## Galactosamine (N-acetyl)-6-sulfatase (GALNS) in Chlorocebus sabaeus

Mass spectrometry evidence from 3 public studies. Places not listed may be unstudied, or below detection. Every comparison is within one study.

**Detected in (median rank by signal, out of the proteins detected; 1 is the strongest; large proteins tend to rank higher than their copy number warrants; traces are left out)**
COS-7 cells — no. 2200 of 7900 (1 study)
Vero E6 cells (Chlorocebus sabaeus with Severe acute respiratory syndrome coronavirus 2) — no. 3300 of 5300 (2 studies, 2700 to 3800)
Vero E6 cells — no. 3800 of 6100 (1 study)